CTHT_0052450, Coatomer subunit epsilon in Chaetomium thermophilum [G0SDN9]

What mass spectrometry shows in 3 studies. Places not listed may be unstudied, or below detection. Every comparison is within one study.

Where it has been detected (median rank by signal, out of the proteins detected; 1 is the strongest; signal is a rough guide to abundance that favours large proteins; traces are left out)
* cultured cells  #960 of 5000 (1 study)
* mycelium  #950 of 3700 (1 study)

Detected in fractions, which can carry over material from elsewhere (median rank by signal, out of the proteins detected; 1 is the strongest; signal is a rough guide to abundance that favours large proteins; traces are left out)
* cultured cells, high-molecular-weight SEC fractions  #210 of 3000 (1 study)